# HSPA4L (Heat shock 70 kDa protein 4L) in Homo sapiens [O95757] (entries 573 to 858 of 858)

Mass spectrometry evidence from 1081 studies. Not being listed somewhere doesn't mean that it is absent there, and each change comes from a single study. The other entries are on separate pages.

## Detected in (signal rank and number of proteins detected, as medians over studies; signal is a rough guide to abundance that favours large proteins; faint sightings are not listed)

  pancreatic cancer cell lines: #2400 of 3500 (1 study)
  MNT-1 cells: #3200 of 5800 (2 studies, 2100 to 4200)
  RH36 cells: #2700 of 4300 (1 study)
  peripheral blood leukemia cells: #3200 of 5800 (1 study)
  ML-2 cells: #3200 of 5800 (1 study)
  craniopharyngioma: #3100 of 5300 (1 study)
  transplanted colon organoids: #2900 of 4700 (1 study)
  BT40 cells: #2900 of 4600 (1 study)
  synovial membrane: #3500 of 7000 (1 study)
  AC16 cells: #3400 of 6500 (2 studies, 3200 to 3600)
  hepatocytes: #2800 of 4300 (2 studies, 2100 to 3500)
  naive pluripotent stem cells: #2800 of 4300 (1 study)
  proximal tubular epithelial cells: #3500 of 6400 (1 study)
  pericytes (Homo sapiens with Human immunodeficiency virus 1 with Severe acute respiratory syndrome coronavirus 2): #3500 of 6500 (1 study)
  Capan-2 cells: #3100 of 4900 (1 study)
  NCI-H23 cells: #3400 of 6100 (2 studies, 2400 to 4500)
  A375R cells: #3300 of 5600 (1 study)
  pericytes (Homo sapiens with Severe acute respiratory syndrome coronavirus 2): #3600 of 6500 (1 study)
  dermal lymphatic endothelial cells: #3100 of 4600 (1 study)
  pericytes: #3800 of 6500 (1 study)
  ovarian tumor: #4400 of 8900 (1 study)
  BJ-5ta cells: #3800 of 6400 (1 study)
  fibroblasts (Homo sapiens with Human betaherpesvirus 5): #4000 of 6900 (1 study)
  EBC-1 cells: #4000 of 7100 (1 study)
  embryoid bodies: #4100 of 7200 (1 study)
  Ramos cells: #3900 of 6600 (1 study)
  foreskin fibroblasts: #4100 of 7200 (1 study)
  induced pluripotent stem cells: #4300 of 7800 (10 studies, middle half 4000 to 4700)
  pancreatic tumor: #4300 of 7600 (1 study)
  exocrine pancreas: #4100 of 6700 (1 study)
  lentoid bodies: #4600 of 8700 (1 study)
  exocrine pancreas parenchyma: #3900 of 5900 (1 study)
  CD34+ hematopoietic stem/progenitor cells: #4200 of 7000 (1 study)
  mobilized peripheral blood CD34+ cells: #4600 of 8300 (1 study)
  liver metastasis: #4500 of 7000 (1 study)
  articular chondrocytes: #4800 of 7200 (1 study)
  IMR-90 cells: #4900 of 7500 (1 study)
  hESC-derived organoids: #4800 of 7200 (1 study)
  leukemic stem/progenitor cells: #5200 of 7800 (1 study)

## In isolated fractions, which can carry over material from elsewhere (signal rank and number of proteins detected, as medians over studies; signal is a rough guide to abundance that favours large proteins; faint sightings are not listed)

  HEK293T cells, gel filtration complex fractions: #100 of 1500 (1 study)
  Expi293F cells, extracellular vesicles: #190 of 2900 (1 study)
  HEK293F cells, cytoplasm: #300 of 5700 (1 study)
  HEK293 cells, culture medium: #220 of 2500 (1 study)
  hippocampus, lysis buffer extract: #280 of 4300 (1 study)
  cerebral cortex, synaptoneurosomes: #370 of 5400 (1 study)
  K562 cells, NP-40-soluble fraction: #380 of 5400 (1 study)
  angular gyrus, sarkosyl-insoluble fraction: #460 of 7500 (1 study)
  Huh7 cells, cytoplasm: #430 of 5700 (1 study)
  substantia nigra pars compacta, neuromelanin granules: #200 of 1200 (1 study)
  HEK293 cells, soluble fraction: #390 of 4300 (1 study)
  LAPC-4 cells, extracellular vesicles: #460 of 5600 (1 study)
  angular gyrus, Sarkosyl-soluble fraction: #420 of 4000 (1 study)
  HEK293 cells, cytosol: #430 of 3500 (1 study)
  hippocampus, RIPA buffer extract: #480 of 4200 (1 study)
  MDA-MB-231 cells, sheddome supernatant: #340 of 2100 (1 study)
  retina, lysis buffer extract: #530 of 4400 (1 study)
  engineered vascular tissue, soluble extract: #720 of 8100 (1 study)
  spinal cord, synaptoneurosomes: #590 of 5500 (1 study)
  white matter, extracellular vesicles: #480 of 3500 (1 study)
  brain, sarkosyl-insoluble fraction: #430 of 2500 (1 study)
  MDA-MB-231 cells, culture medium: #470 of 3000 (1 study)
  cerebral cortex, insoluble fraction: #300 of 1200 (1 study)
  fibroblasts, cytosol: #730 of 6100 (1 study)
  fibroblasts, cytosol (Homo sapiens with Murine respirovirus): #720 of 5900 (1 study)
  brain white matter, myelin: #640 of 4600 (1 study)
  Jurkat cells, extracellular vesicles: #650 of 4600 (1 study)
  HEK293T cells, microsomes: #780 of 6400 (1 study)
  retina, RIPA buffer extract: #690 of 4600 (1 study)
  HEK293F cells, cytosol: #560 of 2900 (1 study)
  engineered vascular tissue, ECM-enriched extract (guanidine): #970 of 7800 (1 study)
  SUIT-2 cells, culture medium: #480 of 1900 (1 study)
  MCF-7 cells, extracellular vesicles: #510 of 2000 (1 study)
  HCT116 cells, cytoplasm: #630 of 2700 (1 study)
  HEK293T cells, REEP5-positive ER membrane vesicles: #760 of 3700 (1 study)
  HBEC34-KT cells, culture medium: #890 of 5000 (1 study)
  C-33 A cells, cytoplasm: #600 of 2300 (1 study)
  NCI-H358 cells in decellularized lung scaffold, extracellular matrix extract (Homo sapiens with Rattus norvegicus): #690 of 3000 (1 study)
  frontal cortex, sarkosyl-insoluble fraction: #600 of 2100 (1 study)
  HEK293F cells, nucleus: #950 of 5100 (1 study)
  HEK293T cells, FUS droplets: #650 of 2400 (1 study)
  MDA-MB-231 cells, cytosol: #960 of 4200 (1 study)
  PANC-1 cells, culture medium: #820 of 2800 (1 study)
  PC-3 cells, extracellular vesicles: #940 of 3600 (1 study)
  HEK293 cells, nucleoplasm: #1100 of 3700 (2 studies, 910 to 1200)
  lung cancer cell lines, culture medium: #1200 of 4100 (1 study)

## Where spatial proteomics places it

  cytosol: NCI-H1975 cells, NCI-H2009 cells, HEK293 cells, SGBS adipocytes, THP-1 cells, iNeurons, iPSC-CMs, CFBE41o- cells, A549 cells
  cytosol, including cytoskeleton: HCC827 cells, MCF7 cells, NCI-H322 cells, U251 cells

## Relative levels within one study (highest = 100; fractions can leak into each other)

  kidney cancer cell lines 100, pleura cancer cell lines 97, biliary tract cancer cell lines 87, endometrium cancer cell lines 67, down to skin cancer cell lines 33
  PC-3 cells 100, RERF-LC-KJ cells 4, ABC-1 cells 4
  SK-BR-3 cells 100, LCC2 cells 90, BT-549 cells 59, HCC1937 cells 59, down to HCC70 cells 33
  T47D cells 100, CAL-51 cells 97, HCC38 cells 94, HCC1419 cells 70, down to SUM149PT cells 41
  BT-549 cells 100, HCC2157 cells 71, HCC1599 cells 65, HCC1937 cells 65, down to MDA-MB-468 cells 31
  RKO cells 100, HT-29 cells 97, induced pluripotent stem cells 19
  A-498 cells 100, ACHN cells 95, Caki-1 cells 56, Caki-2 cells 39, down to ECRF24 cells 9
  OCI-AML2 cells 100, OCI-AML5 cells 90, HL-60 cells 90, SKM-1 cells 83, down to RS4;11 cells 2
  CCRF-SB cells 100, COG-LL-356h cells 99, A3 cells 85, Jurkat cells 76, down to COG-LL-394h cells 6
  HUVEC 100, induced pluripotent stem cells 18, iPSC-derived endothelial cells 8
  CAL-33 cells 100, HEK293T cells 87, Jurkat cells 49, SK-N-AS cells 17
  HEK293T cells 100, HCT116 cells 43, RPE1 cells 29, U2OS cells 6
  PLC/PRF/5 cells 100, HuH-1 cells 84, HepG2 cells 83, HuH-6 cells 77, down to SNU-387 cells 15
  K562 cells 100, NCI-H2030 cells 66, NCI-H1975 cells 62, Jurkat cells 53, down to MCF7 cells 21
  PANC-1 cells 100, HPAC cells 89, SW1990 cells 81, AsPC-1 cells 78, down to Panc 10.05 cells 27
  HEK293 cells 100, HepG2 cells 91, RKO cells 85, K562 cells 68, down to U2OS cells 1
  PH5CM-LTb1 cells 100, PH5CH-LTm cells 88, PLC/PRF/5 cells 73, HuH-1 cells 61, down to SNU-387 cells 11
  CaOV3 cells 100, JHOC-5 cells 73, IGROV1 cells 60, ES-2 cells 35, down to SK-OV-3 cells 11
  NOMO-1 cells 100, K562 cells 68, MOLM-16 cells 49
  MCF10A cells 100, MDA-MB-231 cells 61, BT-549 cells 29
  fractions of HEK293T cells: whole 100, microsomes 76, SEC61b-positive ER membrane vesicles 37

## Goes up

  human A1847 ovarian cancer cells | dBET6-resistant vs parental | 1.7-fold (n=4)
  human A1847 ovarian cancer cells | thalidomide-degrader-resistant vs parental | 1.9-fold (n=4)
  human A549 lung carcinoma cells (lysate) | actinomycin D + nutlin-3a vs untreated | 3.9-fold (n=3)
  human A549 cells | NS1 G184R vs NS1 G184 virus (F103/M106 background) | 1.7-fold (n=6)
  human A549 lung adenocarcinoma cells | bleomycin (60 ug/mL, 72 h) vs DMSO control | 1.8-fold (n=5)
  human A549 lung carcinoma cells | cisplatin vs dimethylformamide vehicle | 1.9-fold (n=5)
  adrenal gland tissue from children | adrenocortical tumour vs normal adrenal tissue | 2-fold (n=32)
  primary B cells isolated from human peripheral blood and cultured | EBV infection (4 days) vs uninfected | 2.3-fold (n=3)
  primary B cells isolated from human peripheral blood and cultured | EBV infection (7 days) vs uninfected | 4.7-fold (n=3)
  primary B cells isolated from human peripheral blood and cultured | EBV infection (14 days) vs uninfected | 12-fold (n=3)
  primary B cells isolated from human peripheral blood and cultured | EBV infection (28 days) vs uninfected | 34-fold (n=3)
  human Calu-3 cells | SARS-CoV-2 infection (24 h) vs mock | 1.5-fold (n=3)
  human cerebral organoids derived from stem cells | day 43 vs day 0 of differentiation | 1.7-fold (n=4)
  human cerebral organoids derived from stem cells | day 70 vs day 0 of differentiation | 2-fold (n=4)
  human cerebral organoids derived from stem cells | day 120 vs day 0 of differentiation | 2.2-fold (n=4)
  colon tissue from colorectal cancer patients | colorectal cancer tumor vs adjacent normal tissue | 1.8-fold (n=45)
  10-week cortical organoids differentiated from human induced pluripotent stem cells vs human induced pluripotent stem cells (UCLiOO017-A-1 line) | cortical organoids (IDMA medium) vs undifferentiated iPSCs | 19-fold (n=3)
  10-week cortical organoids differentiated from human induced pluripotent stem cells vs human induced pluripotent stem cells (UCLiOO017-A-1 line) | cortical organoids (BrainPhys medium) vs undifferentiated iPSCs | 14-fold (n=3)
  human cultured cell line | 17-AAG vs DMSO, in wild-type cells | 1.7-fold (n=3)
  human cultured cell line | 17-AAG vs DMSO, in CHIP knockout cells | 1.7-fold (n=3)
  human neocortex-derived neuroepithelial stem cell cultures | 30 days of differentiation vs undifferentiated stem cells | 3-fold (n=3)
  human neocortex-derived neuroepithelial stem cell cultures | 60 days of differentiation vs undifferentiated stem cells | 2-fold (n=3)
  human neocortex-derived neuroepithelial stem cell cultures | 90 days of differentiation vs undifferentiated stem cells | 2.4-fold (n=3)
  human neocortex-derived neuroepithelial stem cell cultures | 120 days of differentiation vs undifferentiated stem cells | 1.7-fold (n=2)
  adipocytes differentiated in culture from stromal vascular fraction cells of human subcutaneous adipose tissue | rosiglitazone vs solvent control | 7.7-fold (n=7)
  patient-derived GNS166 glioma stem cells cultured as adherent neural stem cell cultures | 5 µM FRB44 vs untreated | 1.8-fold (n=4)
  patient-derived GNS166 glioma stem cells cultured as adherent neural stem cell cultures | 5 µM FRB56 vs untreated | 1.6-fold (n=4)
  human GSC456 glioblastoma stem cells | YRDC knockdown vs control knockdown, both in high threonine medium | 1.6-fold (n=4)
  human HCT116 colorectal cancer cells | BRG1 knockout after 8 months vs early time point | 1.4-fold (n=2)
  human Flp-In T-REx HEK293 cells inducibly expressing V5-FLAG-tagged GCase or empty vector | E326K GCase overexpression vs empty vector | 1.4-fold (n=2)
  human HEK293T cells | chronic heat stress 39 °C for 4 days vs 37 °C, Hsp90α knockout | 1.6-fold (n=3)
  CD34-positive hematopoietic stem cells from mobilized peripheral blood of healthy donors, expanded in vitro | 14 days on 3D PDMS scaffolds vs day 0 | 1.8-fold (n=4)
  human HT-1080 fibrosarcoma cells | elesclomol with CuCl2 vs vehicle (DMSO) | 1.4-fold (n=3)
  human HT-29 colorectal adenocarcinoma cells | 25 µM mitragynine (24 h) vs DMSO vehicle | 1.5-fold (n=5)
  human HT-29 colorectal adenocarcinoma cells | 50 µM mitragynine (24 h) vs DMSO vehicle | 1.6-fold (n=5)
  NP-40-insoluble fraction of human IMR90 lung fibroblasts | replicative senescent vs proliferative | 2.1-fold (n=4)
  NP-40-insoluble fraction of human IMR90 lung fibroblasts | replicative senescent vs proliferative, both ATP-supplemented | 2-fold (n=4)
  NP-40-soluble fraction of human IMR90 lung fibroblasts | replicative senescent vs proliferative | 1.6-fold (n=4)
  NP-40-soluble fraction of human IMR90 lung fibroblasts | replicative senescent vs proliferative, both ATP-supplemented | 1.7-fold (n=4)
  total lysate of human IMR90 lung fibroblasts | replicative senescent vs proliferative | 1.7-fold (n=4)
  proliferative early-passage human IMR90 lung fibroblasts | DMAG-17 (3 days) vs untreated | 3.1-fold (n=3)
  human IMR90 lung fibroblasts | replicative senescent vs proliferative cells | 1.7-fold (n=4)
  human IMR90 lung fibroblasts | replicative senescence vs proliferative cells | 2-fold (n=4)
  human IMR90 lung fibroblasts | replicative senescence vs proliferative | 1.7-fold (n=4)
  human IMR90 lung fibroblasts | replicative senescence vs proliferative, both treated with 8 uM Bortezomib for 4 h | 1.7-fold (n=4)
  human hiPSC-derived Ngn2-induced neurons vs human hiPSCs | Ngn2-induced neurons (18 days) vs hiPSCs | 16-fold (n=2)
  human iPSC-derived NGN2-induced glutamatergic neurons | differentiation time point 10 vs time point 1 | 4.6-fold (n=2)
  H9 human embryonic stem cells differentiating into induced neurons by NGN2 induction | day 1 vs day 0 of neuronal differentiation | 1.8-fold (n=2)
  H9 human embryonic stem cells differentiating into induced neurons by NGN2 induction | day 2 vs day 0 of neuronal differentiation | 2.7-fold (n=2)
  H9 human embryonic stem cells differentiating into induced neurons by NGN2 induction | day 4 vs day 0 of neuronal differentiation | 8.3-fold (n=2)
  H9 human embryonic stem cells differentiating into induced neurons by NGN2 induction | day 6 vs day 0 of neuronal differentiation | 7.9-fold (n=2); this study has 3 more such comparisons
  human iPSC-derived NGN2-induced glial-free excitatory neurons (igNeurons) differentiated from iPSCs | 9 days of differentiation vs undifferentiated iPSCs | 6.6-fold (n=3)
  human iPSC-derived NGN2-induced glial-free excitatory neurons (igNeurons) differentiated from iPSCs | day 40 neurons vs undifferentiated iPSCs | 22-fold (n=3)
  human iPSC-derived cells carrying doxycycline-inducible NGN2, cultured feeder-free | day 7 of neuronal induction vs undifferentiated iPSCs | 4.9-fold (n=3)
  human iPSC-derived cells carrying doxycycline-inducible NGN2, cultured feeder-free | day 14 of neuronal induction vs undifferentiated iPSCs | 7-fold (n=3)
  human iPSC-derived cardiomyocytes | day 60 vs day 5 of maturation, wild type | 16-fold (n=3)
  human iPSC-derived cardiomyocytes | day 60 vs day 5 of maturation, cTnC D65A mutant | 19-fold (n=3)
  human induced pluripotent stem cells differentiated into keratinocytes in culture | day 17 of differentiation vs day 0 | 2.5-fold (n=5)
  human KOLF2.1J iPSCs differentiated into neurons in culture | day 3 of neuronal differentiation vs undifferentiated iPSCs | 4.5-fold (n=5)
  human KOLF2.1J iPSCs differentiated into neurons in culture | day 7 of neuronal differentiation vs undifferentiated iPSCs | 2.1-fold (n=5)
  human KOLF2.1J iPSCs differentiated into neurons in culture | day 10 of neuronal differentiation vs undifferentiated iPSCs | 2.3-fold (n=5)
  human KOLF2.1J iPSCs differentiated into neurons in culture | day 14 of neuronal differentiation vs undifferentiated iPSCs | 3-fold (n=5); this study has 2 more such comparisons
  lysosomes isolated by Lyso-IP from human K562 CRISPRi cells (total lysosomal extract) | ATP6V1E1 knockdown vs non-targeting control | 1.5-fold (n=3)
  human K562 chronic myeloid leukemia cells and their imatinib-resistant derivative ImR | imatinib-resistant ImR vs parental K562, both drug-free | 1.7-fold (n=4)
  human K562 cells | 10-fold excess cysteine vs complete medium (24 h) | 1.5-fold (n=4)
  adjacent non-tumour kidney tissue from patients with chromophobe renal cell carcinoma | chromophobe renal cell carcinoma tumour vs adjacent healthy kidney tissue | 2.6-fold (n=10)
  iPSC-derived human kidney organoids, cellular fraction | day 18 vs day 14 of differentiation | quantified only in day 18 (n=3)
  immortalized human KM155C25 skeletal muscle satellite cells | differentiation day 1 (24 h) vs proliferating myoblasts (day -1) | 1.4-fold (n=3)
  immortalized human KM155C25 skeletal muscle satellite cells | differentiation day 2 (48 h) vs proliferating myoblasts (day -1) | 1.7-fold (n=3)
  immortalized human KM155C25 skeletal muscle satellite cells | differentiation day 3 (72 h) vs proliferating myoblasts (day -1) | 1.9-fold (n=3)
  immortalized human KM155C25 skeletal muscle satellite cells | differentiation day 4 (96 h) vs proliferating myoblasts (day -1) | 1.9-fold (n=3)
  early-stage non-small cell lung cancer tumours | squamous cell carcinoma vs adenocarcinoma | 1.8-fold (n=32)
  human MCF-7 breast cancer cells FACS-sorted from 3D spheroids | co-culture with neural progenitor cells vs spheroids alone | 1.4-fold (n=4)
  human MDA-MB-231 breast cancer cells | Melbourne Medium vs conventional DMEM, both in 2D culture | 1.7-fold (n=4)
  human MDA-MB-435 cells | CPYPP (10 µM, 24 h) vs untreated | 2-fold (n=2)
  human mesenchymal stem cells during induced adipogenic differentiation | day 2 vs day 0 of adipogenic induction, no inhibitor | 1.8-fold (n=3)
  primary human myotubes differentiated in culture from skeletal muscle myoblasts in serum-free medium | day 10 vs day 1 of differentiation, with IGF1 | 1.7-fold (n=4)
  human OE33 oesophageal adenocarcinoma cells | radioresistant OE33R vs parental radiosensitive OE33P | 2.2-fold (n=4)
  pancreatic cells differentiated in vitro from human embryonic stem cell line HUES8 | day 59 duct-like organoids vs day 13 pancreatic progenitors | 2.1-fold (n=3)
  right ventricular myocardium of human hearts | HFrEF without right ventricular dysfunction vs non-failing donor hearts | 2-fold (n=10)
  human RPE1 cells arrested in G1 with palbociclib | palbociclib alone (enlarged) vs palbociclib plus Torin1 for 6 days | 1.3-fold (n=3)
  human RPE1 cells arrested in G1 with palbociclib | enlarged cells vs contact-inhibited cells, both in palbociclib for 6 days | 1.6-fold (n=3)
  human SH-SY5Y neuroblastoma cells | FT671 vs DMSO, undifferentiated | 2.9-fold (n=3)
  human SH-SY5Y neuroblastoma cells | retinoic acid then retinoic acid plus TPA in 10% FBS for 6 days vs undifferentiated | 1.6-fold (n=3)
  human naive pluripotent stem cells differentiated in 2D culture toward trophectoderm | 2% DMSO vs N2B27 medium without DMSO | 1.8-fold

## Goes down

  human ASC/TERT1 adipose-derived mesenchymal stem cells carrying an empty vector | osteogenic induction for 14 days vs growth medium (day 0), mock control cells | 2.4-fold (n=3)
  human ASC/TERT1 adipose-derived mesenchymal stem cells carrying a control shRNA vector | osteogenic induction for 14 days vs growth medium (day 0), control shRNA cells | 2.2-fold (n=3)
  brain tissue from human donors | c9+FTLD-TDP vs healthy control | 1.8-fold (n=10)
  surgically resected breast tissue from patients with triple-negative breast cancer | triple-negative breast tumor vs matched adjacent non-tumor tissue | 1.6-fold (n=9)
  human BT-549 breast cancer cells vs human MCF-10A breast epithelial cells | BT-549 triple-negative breast cancer cells vs non-tumorigenic MCF-10A cells | 3.4-fold (n=9)
  esophageal biopsies from humans | Barrett's esophagus vs normal esophagus | 2.3-fold (n=5)
  microdissected parenchymal regions of pancreas from pancreatic ductal adenocarcinoma patients | neoplastic parenchyma vs histologically healthy acinar parenchyma | 2.5-fold (n=9)
  laser-microdissected epithelial cells from human fallopian tube lesions and high-grade serous carcinoma | STIL vs FOXJ1-negative epithelium | 4.5-fold (n=8)
  laser-microdissected epithelial cells from human fallopian tube lesions and high-grade serous carcinoma | invasive carcinoma vs FOXJ1-negative epithelium | 6.1-fold (n=6)
  frontal cortex tissue homogenates from human donors | cerebral amyloid angiopathy vs non-demented controls (Braak 0-3) | 1.7-fold (n=5)
  human HEK293 cells | MRPS31 knockout vs wild type | 3.2-fold (n=4)
  human HEK293T cells | cPDS vs untreated | 1.5-fold (n=5)
  human HL-60 acute myeloid leukemia cells | venetoclax-azacitidine resistant subline vs parental | 1.9-fold (n=4)
  human HT-1080 cells | PSTK knockout vs wild type | 4-fold (n=5)
  human HT-1080 cells | PSTK knockout vs wild type, both treated with BSO | 2-fold (n=5)
  human imBMEP-A immortalized bone marrow erythroid progenitor cells | day 7 vs day 0 of differentiation | 2.4-fold (n=8)
  human induced pluripotent stem cells 201B7 vs human dermal fibroblasts HDF1388 in culture | iPSC 201B7 vs parental dermal fibroblasts | 4.9-fold (n=3)
  human Ff-I01 iPSCs differentiated into hepatocyte-like cells in 2D culture | day 11 of differentiation vs day 0 iPSCs | 1.3-fold (n=3)
  human Ff-I01 iPSCs differentiated into hepatocyte-like cells in 2D culture | day 13 of differentiation vs day 0 iPSCs | 1.7-fold (n=3)
  human Ff-I01 iPSCs differentiated into hepatocyte-like cells in 2D culture | day 17 of differentiation vs day 0 iPSCs | 2.5-fold (n=2)
  human Ff-I01 iPSCs differentiated into hepatocyte-like cells in 2D culture | day 21 of differentiation vs day 0 iPSCs | 2.2-fold (n=3)
  human jejunal enteroids derived from adult stem cells | basal-out suspension culture vs Matrigel culture, both in differentiation medium for 6 days | 1.6-fold (n=4)
  human K562 cells with SNORD127 gene inactivated | PMA vs untreated, in SNORD127-inactivated cells | 1.5-fold (n=3)
  human LNCaP prostate cancer cells vs human RWPE-1 benign prostate epithelial cells | LNCaP prostate cancer cells vs benign RWPE-1 cells, both in MEM | 1.8-fold (n=3)
  human LNCaP cells grown in charcoal-stripped serum medium | 10 nM R1881 vs ethanol vehicle | 2.2-fold (n=3)
  human LUHMES cells differentiated towards neurons in culture | day 15 of differentiation vs day 0, wild type | 1.6-fold (n=3)
  human MCF10A cells | TGF-β1 (10 days) vs untreated | 2.3-fold (n=2)
  human MDA-MB-231 breast cancer cells | palbociclib (7 days) vs DMSO, in serum-containing medium | 1.9-fold (n=2)
  human MDA-MB-231 breast cancer cells | palbociclib (7 days) vs DMSO, serum-free medium for the last 24 h | 1.6-fold (n=3)
  serum-free culture medium of human MDA-MB-231 breast cancer cells | palbociclib (7 days) vs DMSO | 1.4-fold (n=3)
  human MDA-MB-231 breast cancer cells vs human MCF-10A breast epithelial cells | MDA-MB-231 triple-negative breast cancer cells vs non-tumorigenic MCF-10A cells | 1.6-fold (n=9)
  human MDA-MB-231 triple-negative breast cancer cells | radioresistant vs parental (radiosensitive) | 1.8-fold (n=3)
  human NCI-H1975 lung carcinoma cells | TGF-beta (24 h) vs unstimulated | 1.9-fold (n=3)
  human PaTu-8902 pancreatic cancer cells | 500 nM brequinar (7 days) vs DMSO | 1.3-fold (n=3)
  human PC3 prostate cancer cells vs human RWPE-1 benign prostate epithelial cells | PC3 prostate cancer cells vs benign RWPE-1 cells, both in MEM | 3-fold (n=3)
  neurons differentiated from human pluripotent stem cells | fragile X syndrome vs control | 1.6-fold (n=4)
  human RD embryonal rhabdomyosarcoma cells | STAU1 knockdown vs control | 8.2-fold (n=3)
  human ReNcell neural stem cells differentiated into neurons | day 3 vs day 0 of neuronal induction, 2D culture | 1.3-fold (n=2)
  human SH-SY5Y neuroblastoma cells | retinoic acid (7 days) vs vehicle | quantified only in vehicle 7 d (n=3)
  human SH-SY5Y neuroblastoma cells | differentiated vs undifferentiated, wild type | 1.9-fold (n=3)
  human SH-SY5Y neuroblastoma cells | heterozygous USP7 knockout vs wild type, undifferentiated | 1.9-fold (n=3)
  human SH-SY5Y neuroblastoma cells | heterozygous USP7 knockout vs wild type, differentiated | 1.8-fold (n=3)
  skin tape strips from adults with moderate-to-severe atopic dermatitis, abrocitinib arm | abrocitinib 4 weeks vs before treatment, lesional skin | 1.5-fold (n=11)
  patient-derived SU-DIPGXIII diffuse midline glioma cells | FB23-2 (8 µM, 24 h) vs DMSO | 2.6-fold (n=3)
  culture supernatant of human THP-1 cells | TNF plus cycloheximide (4 h) vs before treatment | 2.1-fold (n=4)
  PMA-differentiated human THP-1 macrophages vs human THP-1 cells | PMA-differentiated M0 macrophages vs undifferentiated THP-1 monocytes | 4.6-fold (n=3)
  human UM-Chor1 chordoma cells expressing Cas9 | TBXT-inhibiting DARPin D4 vs control DARPin E3_5, both with non-targeting sgRNA | 1.8-fold (n=3)
  human UM-Chor1 chordoma cells expressing Cas9 | TBXT-inhibiting DARPin D4 vs control DARPin E3_5, both with IGFBP3 knockout | 1.6-fold (n=3)

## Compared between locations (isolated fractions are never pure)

  cortical brain tissue of healthy adult humans | isolated cerebral vessels vs bulk cortical tissue | 6.9-fold lower (n=4)
  Homo sapiens cultured cells | nucleus vs cytoplasm in mock-infected cells | 4.5-fold lower (n=4)
  laser-microdissected epithelial cells from human fallopian tube lesions and high-grade serous carcinoma | FOXJ1-positive vs FOXJ1-negative epithelium | 3-fold higher (n=25)
  Homo sapiens | immortalized HCMEC/D3 cells vs primary HBMVEC | 1.8-fold lower (n=3)
  Homo sapiens HEK293F cells | nuclear fraction vs cytoplasmic fraction | 3.1-fold lower (n=4)
  Homo sapiens | HT-29 cells vs iPSCs | 5.2-fold higher (n=3)
  Homo sapiens | Huh-7 Lunet hepatoma cells vs HEK293 cells | 2.5-fold lower (n=4)
  Homo sapiens | HUVECs vs iPSCs | 5.5-fold higher (n=3)
  Homo sapiens iPSC-derived cortical neurons | neurites vs somata, wild-type ZNF804A | 1.9-fold higher (n=5)
  Homo sapiens | KURAMOCHI vs CAOV3 cells | 4.4-fold lower (n=6)
  human neural stem cells | nucleus vs cytosol | 2.2-fold lower (n=4)
  Homo sapiens | hSYN1::dTomato+ neurons vs SOX2::EGFP+ progenitors at day 40 | 1.3-fold lower (n=3)
  Homo sapiens | hSYN1::dTomato+ neurons vs SOX2::EGFP+ progenitors at day 60 | 1.9-fold lower (n=3)
  Homo sapiens | hSYN1::dTomato+ neurons vs SOX2::EGFP+ progenitors at day 90 | 1.7-fold lower (n=3)
  Homo sapiens | hSYN1::dTomato+ neurons vs SOX2::EGFP+ progenitors at day 120 | 1.3-fold lower (n=3)
  Homo sapiens | ductal organoids vs exocrine tissue | 5.2-fold higher (n=2)
  Homo sapiens | islets vs exocrine tissue, non-pregnant | 2.2-fold higher (n=6)
  Homo sapiens | RKO cells vs iPSCs | 5.2-fold higher (n=3)
  Homo sapiens | fibroblast-like synoviocytes vs mesenchymal stromal cells | 3-fold higher (n=5)

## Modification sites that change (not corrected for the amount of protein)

  K356 acetylation (O95757): human HAP1 cells | HDAC3 knockout with catalytically inactive HDAC3 vs wild type | 1.6-fold lower (n=3)
  K422 acetylation (O95757): human HAP1 cells | HDAC3 knockout with catalytically inactive HDAC3 vs wild type | 1.6-fold lower (n=3)
  K436 acetylation (O95757): human HAP1 cells | HDAC3 knockout with catalytically inactive HDAC3 vs wild type | 1.9-fold lower (n=3)
  K53 acetylation (O95757): human HAP1 cells | HDAC3 knockout with catalytically inactive HDAC3 vs wild type | 1.4-fold lower (n=3)
  K564 acetylation (O95757): human HAP1 cells | HDAC3 knockout with catalytically inactive HDAC3 vs wild type | 2.7-fold lower (n=3)
  K573 acetylation (O95757): human HAP1 cells | MS-275 (3 µM, 24 h) vs untreated | 1.4-fold higher (n=3)
  K573 acetylation (O95757): human HAP1 cells | HDAC3 knockout with catalytically inactive HDAC3 vs wild type | 1.6-fold lower (n=3)
  K677 acetylation (O95757): human HAP1 cells | HDAC3 knockout with catalytically inactive HDAC3 vs wild type | 1.9-fold lower (n=3)
  K68 acetylation (O95757): human HAP1 cells | HDAC3 knockout with catalytically inactive HDAC3 vs wild type | 2.1-fold lower (n=3)
  K68 acetylation (O95757): human JJN3 multiple myeloma cells | KANSL2 knockout vs wild type | 1.6-fold lower (n=4)
  K736 acetylation (O95757): human HAP1 cells | HDAC3 knockout with catalytically inactive HDAC3 vs wild type | 1.6-fold lower (n=3)
  K774 acetylation (O95757): human HAP1 cells | HDAC3 knockout with catalytically inactive HDAC3 vs wild type | 1.8-fold lower (n=3)
  K788 acetylation (O95757): human HAP1 cells | HDAC3 knockout with catalytically inactive HDAC3 vs wild type | 1.4-fold lower (n=3)
  K799 acetylation (O95757): human HAP1 cells | HDAC3 knockout with catalytically inactive HDAC3 vs wild type | 1.8-fold lower (n=3)
  S384 phosphorylation (O95757): human BT-474 cells | 10% serum (10 min) vs untreated | 3-fold lower (n=4)
  S384 phosphorylation (O95757): human cardiac myocytes (HCM) in culture | 10% serum (10 min) vs untreated | 13-fold lower (n=4)
  S384 phosphorylation (O95757): human ML-1 cells | 10% serum (10 min) vs untreated | 1.9-fold lower (n=4)
  S517 phosphorylation (O95757): human BL-2 Burkitt lymphoma cells | 30 min anti-IgM stimulation vs unstimulated, both with DMSO solvent | 1.4-fold lower (n=2)
  S579 phosphorylation (O95757): human BT-474 cells | 10% serum (10 min) vs untreated | 8.3-fold higher (n=4)
  S579 phosphorylation (O95757): human ML-1 cells | 10% serum (10 min) vs untreated | 6.6-fold lower (n=4)
  S579 phosphorylation (O95757): human OVCAR-8 ovarian cancer cells | brigatinib (2.5 µM, 1 h) vs untreated | 1.7-fold lower (n=3)
  S579 phosphorylation (O95757): human OVCAR-8 ovarian cancer cells | brigatinib (2.5 µM, 24 h) vs untreated | 1.9-fold lower (n=3)
  S74 phosphorylation (O95757): human Jurkat T cells | activation for 18 h vs unstimulated | 4-fold higher (n=3)
  S74 phosphorylation (O95757): human liver cancer cells | PIM3 overexpression vs control | 1.6-fold lower (n=3)
  T545 phosphorylation (O95757): human MIA PaCa-2 pancreatic cancer cells | MRTX1257 (24 h) vs DMSO | 1.5-fold higher (n=4)
  T571 phosphorylation (O95757): human D425 medulloblastoma cells | Prostetin (250 nM, 1 h) vs DMSO, both stimulated with bFGF | 1.5-fold lower (n=3)